PF3D7_0521700 (ATP-dependent RNA helicase) in Plasmodium falciparum

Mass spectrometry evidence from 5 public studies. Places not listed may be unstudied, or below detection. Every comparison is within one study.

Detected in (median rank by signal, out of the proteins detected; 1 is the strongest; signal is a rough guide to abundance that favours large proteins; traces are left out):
• cultured cells | no. 780 of 3800 (2 studies, 530 to 1000)
• gametocytes | no. 1200 of 4300 (1 study)
• asexual blood stage (Plasmodium falciparum with Homo sapiens) | no. 1700 of 5900 (1 study)
• stage V gametocytes | no. 1100 of 2300 (1 study)
• cultured cells (Plasmodium falciparum with Homo sapiens) | no. 1700 of 2500 (1 study)